## HVO_1593 (PAC2 family protein) in Haloferax volcanii

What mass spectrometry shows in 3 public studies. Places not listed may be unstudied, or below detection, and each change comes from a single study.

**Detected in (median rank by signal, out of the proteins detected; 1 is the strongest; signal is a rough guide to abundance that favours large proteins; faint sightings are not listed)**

  cultured cells: #530 of 2100 (2 studies, 400 to 660)

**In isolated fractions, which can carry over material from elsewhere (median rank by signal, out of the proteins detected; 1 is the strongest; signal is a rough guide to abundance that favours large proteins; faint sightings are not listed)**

  cultured cells, membranes: #520 of 2200 (1 study)
  cultured cells, soluble fraction: #540 of 2200 (1 study)